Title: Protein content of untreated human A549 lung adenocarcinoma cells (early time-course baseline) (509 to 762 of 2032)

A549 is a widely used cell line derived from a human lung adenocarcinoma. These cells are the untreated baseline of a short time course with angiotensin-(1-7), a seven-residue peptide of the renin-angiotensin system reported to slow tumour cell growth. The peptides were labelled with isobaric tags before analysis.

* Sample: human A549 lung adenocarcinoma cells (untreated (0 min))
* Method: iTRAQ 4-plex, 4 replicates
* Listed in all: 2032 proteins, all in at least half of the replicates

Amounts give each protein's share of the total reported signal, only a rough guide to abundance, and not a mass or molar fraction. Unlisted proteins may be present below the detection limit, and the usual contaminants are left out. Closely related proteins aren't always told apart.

rank	gene name	protein	share (%)
509	COPA	Coatomer subunit alpha	0.049
510	SRSF7	Serine/arginine-rich splicing factor 7	0.049
511	SF1	Splicing factor 1	0.049
512	RPL38	Large ribosomal subunit protein eL38	0.049
513	GNB1	Guanine nucleotide-binding protein G(I)/G(S)/G(T) subunit beta-1	0.049
514	CAPN2	Calpain-2 catalytic subunit	0.049
515	CTSD	Cathepsin D	0.049
516	RBBP7	Histone-binding protein RBBP7	0.049
517	PSMC5	26S proteasome regulatory subunit 8	0.049
518	RUVBL2	RuvB-like 2	0.048
519	ITGA3	Integrin alpha-3	0.048
520	EIF3G	Eukaryotic translation initiation factor 3 subunit G	0.048
521	HARS1	Histidine--tRNA ligase, cytoplasmic	0.048
522	RPL10	Large ribosomal subunit protein uL16	0.048
523	NOP2	28S rRNA (cytosine(4447)-C(5))-methyltransferase	0.048
524	RPS23	Small ribosomal subunit protein uS12	0.048
525	SF3B3	Splicing factor 3B subunit 3	0.048
526	SLC25A3	Solute carrier family 25 member 3	0.048
527	SRRT	Serrate RNA effector molecule homolog	0.048
528	AIMP1	Aminoacyl tRNA synthase complex-interacting multifunctional protein 1	0.048
529	EIF5B	Eukaryotic translation initiation factor 5B	0.048
530	RPS20	Small ribosomal subunit protein uS10	0.047
531	PPP2CA	Serine/threonine-protein phosphatase 2A catalytic subunit alpha isoform	0.047
532	CNBP	CCHC-type zinc finger nucleic acid binding protein	0.047
533	DBI	Acyl-CoA-binding protein	0.047
534	EIF2S3/EIF2S3B	Eukaryotic translation initiation factor 2 subunit 3	0.047
535	OLA1	Obg-like ATPase 1	0.047
536	AKR1D1	Aldo-keto reductase family 1 member D1	0.047
537	HNRNPAB	Heterogeneous nuclear ribonucleoprotein A/B	0.047
538	HSD17B4	Peroxisomal multifunctional enzyme type 2	0.047
539	SARNP	SAP domain-containing ribonucleoprotein	0.047
540	ACAA2	3-ketoacyl-CoA thiolase, mitochondrial	0.047
541	TPD52	Tumor protein D52	0.047
542	C1QBP	Complement component 1 Q subcomponent-binding protein, mitochondrial	0.047
543	COPB1	Coatomer subunit beta	0.046
544	TUBB4B	Tubulin beta-4B chain	0.046
545	MCM7	DNA replication licensing factor MCM7	0.046
546	PFDN5	Prefoldin subunit 5	0.046
547	NAA15	N-alpha-acetyltransferase 15, NatA auxiliary subunit	0.046
548	GRHPR	Glyoxylate reductase/hydroxypyruvate reductase	0.046
549	RPL31	Large ribosomal subunit protein eL31	0.046
550	CSRP1	Cysteine and glycine-rich protein 1	0.046
551	RAB10	Ras-related protein Rab-10	0.046
552	EIF3I	Eukaryotic translation initiation factor 3 subunit I	0.046
553	PSIP1	PC4 and SFRS1-interacting protein	0.046
554	PRDX6	Peroxiredoxin-6	0.046
555	PRMT1	Protein arginine N-methyltransferase 1	0.046
556	PSMD1	26S proteasome non-ATPase regulatory subunit 1	0.046
557	PSMB6	Proteasome subunit beta type-6	0.045
558	EHD1	EH domain-containing protein 1	0.045
559	CTPS1	CTP synthase 1	0.045
560	RPL18A	Large ribosomal subunit protein eL20	0.045
561	DNAJC7	DnaJ homolog subfamily C member 7	0.045
562	PRDX4	Peroxiredoxin-4	0.045
563	BCLAF1	Bcl-2-associated transcription factor 1	0.045
564	NNMT	Nicotinamide N-methyltransferase	0.045
565	PAFAH1B3	Platelet-activating factor acetylhydrolase IB subunit alpha1	0.045
566	EFHD2	EF-hand domain-containing protein D2	0.045
567	PSMA7	Proteasome subunit alpha type-7	0.045
568	RPS27	Small ribosomal subunit protein eS27	0.044
569	NOP56	Nucleolar protein 56	0.044
570	SRP68	Signal recognition particle subunit SRP68	0.044
571	HMGN2	Non-histone chromosomal protein HMG-17	0.044
572	TCEA1	Transcription elongation factor A protein 1	0.044
573	DDB1	DNA damage-binding protein 1	0.043
574	YBX1	Y-box-binding protein 1	0.043
575	PSMB5	Proteasome subunit beta type-5	0.043
576	RNPEP	Aminopeptidase B	0.043
577	EIF5	Eukaryotic translation initiation factor 5	0.043
578	RTCB	RNA-splicing ligase RtcB homolog	0.043
579	HDGF	Hepatoma-derived growth factor	0.043
580	PTMS	Parathymosin	0.043
581	STRAP	Serine-threonine kinase receptor-associated protein	0.043
582	TOP2A	DNA topoisomerase 2-alpha	0.043
583	IARS2	Isoleucine--tRNA ligase, mitochondrial	0.042
584	TJP1	Tight junction protein 1	0.042
585	UBE2L3/UBE2L5	Ubiquitin-conjugating enzyme E2 L3	0.042
586	DDX1	ATP-dependent RNA helicase DDX1	0.042
587	LAP3	Cytosol aminopeptidase	0.042
588	PCBP2	Poly(rC)-binding protein 2	0.042
589	RPL22	Large ribosomal subunit protein eL22	0.042
590	WARS1	Tryptophan--tRNA ligase, cytoplasmic	0.042
591	PSMD6	26S proteasome non-ATPase regulatory subunit 6	0.042
592	EIF2S2	Eukaryotic translation initiation factor 2 subunit 2	0.042
593	RPL36A	Large ribosomal subunit protein eL42	0.041
594	HPGD	15-hydroxyprostaglandin dehydrogenase [NAD(+)]	0.041
595	TMOD3	Tropomodulin-3	0.041
596	HNRNPF	Heterogeneous nuclear ribonucleoprotein F	0.041
597	CNP	2',3'-cyclic-nucleotide 3'-phosphodiesterase	0.041
598	CUL4B	Cullin-4B	0.041
599	CD59	CD59 glycoprotein	0.041
600	CYRIB	CYFIP-related Rac1 interactor B	0.041
601	SF3A3	Splicing factor 3A subunit 3	0.04
602	RAB2A	Ras-related protein Rab-2A	0.04
603	UGP2	UTP--glucose-1-phosphate uridylyltransferase	0.04
604	ALDH3A2	Aldehyde dehydrogenase family 3 member A2	0.04
605	SRP14	Signal recognition particle 14 kDa protein	0.04
606	SDHA	Succinate dehydrogenase [ubiquinone] flavoprotein subunit, mitochondrial	0.04
607	CHORDC1	Cysteine and histidine-rich domain-containing protein 1	0.04
608	S100A13	Protein S100-A13	0.04
609	RRM1	Ribonucleoside-diphosphate reductase large subunit	0.04
610	ARHGDIA	Rho GDP-dissociation inhibitor 1	0.04
611	TPD52L2	Tumor protein D54	0.04
612	RPL9	Large ribosomal subunit protein uL6	0.039
613	ALDH7A1	Alpha-aminoadipic semialdehyde dehydrogenase	0.039
614	CAPNS1	Calpain small subunit 1	0.039
615	NOP58	Nucleolar protein 58	0.039
616	EHD2	EH domain-containing protein 2	0.039
617	PGM1	Phosphoglucomutase-1	0.039
618	SNRPA	U1 small nuclear ribonucleoprotein A	0.039
619	RECQL	ATP-dependent DNA helicase Q1	0.039
620	MT1X/MT2A/MT1G/…	Metallothionein-1X	0.038
621	RPS28	Small ribosomal subunit protein eS28	0.038
622	CAT	Catalase	0.038
623	COX6B1	Cytochrome c oxidase subunit 6B1	0.037
624	DCTN2	Dynactin subunit 2	0.037
625	QARS1	Glutamine--tRNA ligase	0.037
626	HSP90AB2P	Putative heat shock protein HSP 90-beta 2	0.037
627	NSF	Vesicle-fusing ATPase	0.037
628	AP2A2	AP-2 complex subunit alpha-2	0.037
629	VDAC3	Non-selective voltage-gated ion channel VDAC3	0.037
630	FH	Fumarate hydratase, mitochondrial	0.037
631	SNU13	NHP2-like protein 1	0.037
632	BAG2	BAG family molecular chaperone regulator 2	0.037
633	ARPC1B	Actin-related protein 2/3 complex subunit 1B	0.037
634	PPP5C	Serine/threonine-protein phosphatase 5	0.037
635	SRSF2	Serine/arginine-rich splicing factor 2	0.037
636	PDAP1	28 kDa heat- and acid-stable phosphoprotein	0.036
637	YWHAH	14-3-3 protein eta	0.036
638	DDX19A	ATP-dependent RNA helicase DDX19A	0.036
639	ACTR1A/ACTR1B	Alpha-centractin	0.036
640	UQCRH	Cytochrome b-c1 complex subunit 6, mitochondrial	0.036
641	MARCKS	Myristoylated alanine-rich C-kinase substrate	0.036
642	YWHAB	14-3-3 protein beta/alpha	0.036
643	HPRT1	Hypoxanthine-guanine phosphoribosyltransferase	0.036
644	XRN2	5'-3' exoribonuclease 2	0.036
645	POR	NADPH--cytochrome P450 reductase	0.036
646	DNAJB1	DnaJ homolog subfamily B member 1	0.036
647	PRDX5	Peroxiredoxin-5, mitochondrial	0.036
648	RTN4	Reticulon-4	0.036
649	SAE1	SUMO-activating enzyme subunit 1	0.036
650	RHOC	Rho-related GTP-binding protein RhoC	0.036
651	NUCKS1	Nuclear ubiquitous casein and cyclin-dependent kinase substrate 1	0.035
652	DYNC1I2	Cytoplasmic dynein 1 intermediate chain 2	0.035
653	DLST	Dihydrolipoyllysine-residue succinyltransferase component of 2-oxoglutarate dehydrogenase complex, mitochondrial	0.035
654	PSMC3	26S proteasome regulatory subunit 6A	0.035
655	API5	Apoptosis inhibitor 5	0.035
656	PLOD2	Procollagen-lysine,2-oxoglutarate 5-dioxygenase 2	0.035
657	ANXA7	Annexin A7	0.035
658	HNRNPUL2	Heterogeneous nuclear ribonucleoprotein U-like protein 2	0.035
659	LACTB2	Endoribonuclease LACTB2	0.035
660	MANF	Mesencephalic astrocyte-derived neurotrophic factor	0.035
661	DDX46	Probable ATP-dependent RNA helicase DDX46	0.035
662	NPC2	NPC intracellular cholesterol transporter 2	0.035
663	SNRPA1	U2 small nuclear ribonucleoprotein A'	0.035
664	ESD	S-formylglutathione hydrolase	0.035
665	RAB7A	Ras-related protein Rab-7a	0.034
666	H1-0	Histone H1.0	0.034
667	FLOT2	Flotillin-2	0.034
668	HYOU1	Hypoxia up-regulated protein 1	0.034
669	RPN2	Dolichyl-diphosphooligosaccharide--protein glycosyltransferase subunit 2	0.034
670	ALDH2	Aldehyde dehydrogenase, mitochondrial	0.034
671	ATXN2L	Ataxin-2-like protein	0.034
672	MTCH2	Mitochondrial carrier homolog 2	0.034
673	CFL2	Cofilin-2	0.034
674	CDC37	Hsp90 co-chaperone Cdc37	0.034
675	MYBBP1A	Myb-binding protein 1A	0.034
676	RANBP2	E3 SUMO-protein ligase RanBP2	0.034
677	PFDN2	Prefoldin subunit 2	0.034
678	AKAP12	A-kinase anchor protein 12	0.034
679	LACTB	Serine beta-lactamase-like protein LACTB, mitochondrial	0.034
680	PPM1G	Protein phosphatase 1G	0.033
681	CNDP2	Cytosolic non-specific dipeptidase	0.033
682	IPO7	Importin-7	0.033
683	IDH2	Isocitrate dehydrogenase [NADP], mitochondrial	0.033
684	EMD	Emerin	0.033
685	NSUN2	RNA cytosine C(5)-methyltransferase NSUN2	0.033
686	ERP29	Endoplasmic reticulum resident protein 29	0.033
687	VARS1	Valine--tRNA ligase	0.033
688	ARHGEF1	Rho guanine nucleotide exchange factor 1	0.033
689	JPT2	Jupiter microtubule associated homolog 2	0.033
690	SRRM2	Serine/arginine repetitive matrix protein 2	0.033
691	ALYREF	THO complex subunit 4	0.033
692	NARS1	Asparagine--tRNA ligase, cytoplasmic	0.033
693	PSMA2	Proteasome subunit alpha type-2	0.033
694	U2AF1/U2AF1L4	Splicing factor U2AF 35 kDa subunit	0.032
695	CLUH	Clustered mitochondria protein homolog	0.032
696	AGPS	Alkyldihydroxyacetonephosphate synthase, peroxisomal	0.032
697	GNG12	Guanine nucleotide-binding protein G(I)/G(S)/G(O) subunit gamma-12	0.032
698	IARS1	Isoleucine--tRNA ligase, cytoplasmic	0.032
699	NACA	Nascent polypeptide-associated complex subunit alpha, muscle-specific form	0.032
700	RPL37A/RPL37AP8	Large ribosomal subunit protein eL43	0.032
701	HMGCS1	Hydroxymethylglutaryl-CoA synthase, cytoplasmic	0.032
702	TUBB3	Tubulin beta-3 chain	0.032
703	GARS1	Glycine--tRNA ligase	0.032
704	PTGR1	Prostaglandin reductase 1	0.032
705	THRAP3	Thyroid hormone receptor-associated protein 3	0.032
706	HNRNPH3	Heterogeneous nuclear ribonucleoprotein H3	0.032
707	PAFAH1B1	Platelet-activating factor acetylhydrolase IB subunit beta	0.032
708	NAP1L4	Nucleosome assembly protein 1-like 4	0.032
709	H1-10	Histone H1.10	0.032
710	USO1	General vesicular transport factor p115	0.032
711	MBNL1/MBNL2/MBNL3	Muscleblind-like protein 1	0.031
712	GLG1	Golgi apparatus protein 1	0.031
713	DBN1	Drebrin	0.031
714	RANGAP1	Ran GTPase-activating protein 1	0.031
715	RPS21	Small ribosomal subunit protein eS21	0.031
716	ADH5	Alcohol dehydrogenase class-3	0.031
717	SRI	Sorcin	0.031
718	EIF3K	Eukaryotic translation initiation factor 3 subunit K	0.031
719	MGST1	Microsomal glutathione S-transferase 1	0.031
720	SLIRP	SRA stem-loop-interacting RNA-binding protein, mitochondrial	0.031
721	FDXR	NADPH:adrenodoxin oxidoreductase, mitochondrial	0.031
722	LARS1	Leucine--tRNA ligase, cytoplasmic	0.031
723	HADHB	Trifunctional enzyme subunit beta, mitochondrial	0.03
724	TRA2B	Transformer-2 protein homolog beta	0.03
725	HTRA1	Serine protease HTRA1	0.03
726	ADSS2	Adenylosuccinate synthetase isozyme 2	0.03
727	ALDH9A1	4-trimethylaminobutyraldehyde dehydrogenase	0.03
728	TFAM	Transcription factor A, mitochondrial	0.03
729	AK3	GTP:AMP phosphotransferase AK3, mitochondrial	0.03
730	PDXK	Pyridoxal kinase	0.03
731	EPB41L2	Band 4.1-like protein 2	0.03
732	IDH3A	Isocitrate dehydrogenase [NAD] subunit alpha, mitochondrial	0.03
733	SMC4	Structural maintenance of chromosomes protein 4	0.03
734	BAZ1B	Tyrosine-protein kinase BAZ1B	0.03
735	OTUB1	Ubiquitin thioesterase OTUB1	0.03
736	DNAJC8	DnaJ homolog subfamily C member 8	0.03
737	U2AF2	Splicing factor U2AF 65 kDa subunit	0.03
738	EIF3F	Eukaryotic translation initiation factor 3 subunit F	0.03
739	SERPINB6	Serpin B6	0.03
740	ESYT1	Extended synaptotagmin-1	0.03
741	SLC7A5	Large neutral amino acids transporter small subunit 1	0.03
742	TP53I3	Quinone oxidoreductase PIG3	0.029
743	FARSB	Phenylalanine--tRNA ligase beta subunit	0.029
744	NLN	Neurolysin, mitochondrial	0.029
745	RBM3	RNA-binding protein 3	0.029
746	SUCLG1	Succinate--CoA ligase [ADP/GDP-forming] subunit alpha, mitochondrial	0.029
747	EML4	Echinoderm microtubule-associated protein-like 4	0.029
748	ACOT1/ACOT2	Acyl-coenzyme A thioesterase 1	0.029
749	PUF60	Poly(U)-binding-splicing factor PUF60	0.029
750	PSMD9	26S proteasome non-ATPase regulatory subunit 9	0.029
751	SRSF9	Serine/arginine-rich splicing factor 9	0.029
752	BOLA2	BolA-like protein 2	0.029
753	DARS1	Aspartate--tRNA ligase, cytoplasmic	0.029
754	CYCS	Cytochrome c	0.029
755	NDUFS3	NADH dehydrogenase [ubiquinone] iron-sulfur protein 3, mitochondrial	0.029
756	SRP9	Signal recognition particle 9 kDa protein	0.029
757	DPYSL3	Dihydropyrimidinase-related protein 3	0.028
758	PABPC4	Polyadenylate-binding protein 4	0.028
759	HP1BP3	Heterochromatin protein 1-binding protein 3	0.028
760	SH3BGRL	Adapter SH3BGRL	0.028
761	TMX1	Thioredoxin-related transmembrane protein 1	0.028
762	ATOX1	Copper transport protein ATOX1	0.028